At5g08420 (KRR1 small subunit processome component) in Arabidopsis thaliana

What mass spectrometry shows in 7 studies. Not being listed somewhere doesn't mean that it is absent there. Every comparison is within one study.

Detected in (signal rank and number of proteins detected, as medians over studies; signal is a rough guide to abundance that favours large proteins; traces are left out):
whole plant  #3500 of 10000 (1 study)
root  #3100 of 6200 (2 studies, 2000 to 4100)
cell suspension culture  #3100 of 4800 (1 study)
seed  #5200 of 7800 (1 study)

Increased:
phosphate vs phosphate-starved — Arabidopsis thaliana suspension cell cultures — 3.7x (n=4)
phosphite vs phosphate-starved — Arabidopsis thaliana suspension cell cultures — 1.7x (n=4)
phosphate vs phosphite — Arabidopsis thaliana suspension cell cultures — 2.1x (n=4)

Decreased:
Cvi-0 vs Col-0, imbibed seeds, monosomal fraction — seeds of Arabidopsis thaliana accession Cvi-0 vs seeds of Arabidopsis thaliana accession Col-0 — 4.5x (n=3)